# Vitis vinifera VIT_01s0011g04140, PB1 domain-containing protein

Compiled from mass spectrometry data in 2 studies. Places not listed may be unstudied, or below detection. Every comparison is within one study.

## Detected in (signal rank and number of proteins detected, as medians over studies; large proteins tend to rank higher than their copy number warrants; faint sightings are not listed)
- leaf petiole (Vitis vinifera with Grapevine red blotch virus) | #1900 of 4000 (1 study)
- leaf petiole | #2200 of 3900 (1 study)

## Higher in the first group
- veraison vs pre-veraison — berry mesocarp of Niagara Rosada grapevine — 3.6x (n=3)
- post-veraison vs pre-veraison — berry mesocarp of Niagara Rosada grapevine — 4.3x (n=3)